== DRMH1, Dormancy-associated protein homolog 1 in Arabidopsis thaliana ==

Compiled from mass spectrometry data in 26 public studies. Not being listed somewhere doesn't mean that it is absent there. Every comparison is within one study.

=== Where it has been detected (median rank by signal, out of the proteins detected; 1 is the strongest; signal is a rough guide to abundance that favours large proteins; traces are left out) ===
* seedling: #1600 of 4800 (8 studies, middle half 1300 to 1900)
* leaf: #1400 of 2800 (4 studies, 920 to 1900)
* root: #2200 of 6200 (4 studies, 1400 to 3900)
* shoot: #2100 of 4400 (3 studies, 2100 to 2200)
* whole plant: #2600 of 6500 (3 studies, 2500 to 4600)
* leaf epidermis (Arabidopsis thaliana with Fusarium graminearum): #2000 of 3600 (1 study)
* leaf epidermis: #2600 of 3700 (1 study)

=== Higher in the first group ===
* leaves of hydroponically grown Arabidopsis thaliana Col-0 wild-type plants | cold (5 °C, 7 days) in the dark vs 20 °C at standard light, both with dexamethasone | 2.9x
* leaves of hydroponically grown Arabidopsis thaliana plants carrying dexamethasone-inducible HvCKX2 (DEX:CKX) | cold (5 °C, 7 days) in the dark vs 20 °C at standard light, both with dexamethasone | 2.7x
* leaves of 28-day-old Arabidopsis thaliana plants | pNHP2 line vs wild type | 1.7x (n=3)
* seeds of Arabidopsis thaliana accession Cvi-0 | imbibed (48 h) vs after-ripened seeds, monosomal fraction | 3.4x (n=3)
* seeds of Arabidopsis thaliana accession Cvi-0 vs seeds of Arabidopsis thaliana accession Col-0 | Cvi-0 vs Col-0, imbibed seeds, polysomal fraction | quantified only in Cvi IM poly (n=3)
* Arabidopsis thaliana Col-0 plants | carbon starvation vs control with carbon | 1.8x (n=4)
* Arabidopsis thaliana plants | carbon starvation vs control with carbon, in atg5 knockout | 1.6x (n=4)
* Arabidopsis thaliana plants | carbon starvation vs control with carbon, in atg7 knockout | 2.4x (n=4)
* Arabidopsis thaliana plants | carbon starvation vs control with carbon, in atg8 nine-gene mutant | 3.9x (n=4)

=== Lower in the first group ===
* leaves of mature rosette of Arabidopsis thaliana | ciaf1-1 mutant vs wild type Col-0 | 1.3x (n=2)
* seedlings of Arabidopsis thaliana Col-0 | 150 mM NaCl for 2 days vs untreated, in Col-0 | 2.9x (n=3)
* 12-day-old Arabidopsis thaliana seedlings | snap33-1 mutant vs wild type | 2.2x (n=3)
* 8-day-old dark-grown seedlings of Arabidopsis thaliana | lon1-1 mutant vs wild type Col-0 | 3x (n=3)
* Arabidopsis thaliana Col-0 plants | nitrogen starvation vs control with nitrogen | 5.3x (n=4)
* Arabidopsis thaliana plants | nitrogen starvation vs control with nitrogen, in atg5 knockout | 4.4x (n=4)
* Arabidopsis thaliana plants | nitrogen starvation vs control with nitrogen, in atg7 knockout | 5.6x (n=4)
* Arabidopsis thaliana plants | nitrogen starvation vs control with nitrogen, in atg8 nine-gene mutant | 5.8x (n=4)

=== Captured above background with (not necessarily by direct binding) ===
* click-enriched newly synthesized proteins from Arabidopsis thaliana seedlings | AHA-labelled click enrichment vs no-AHA control | 3.2x (n=4)

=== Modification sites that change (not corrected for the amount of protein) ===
* T50 phosphorylation (P93017): leaves of Arabidopsis thaliana plants grown on agar medium under short days, harvested at the end of the night | pck2 knockdown vs wild type | 4.7x lower (n=3)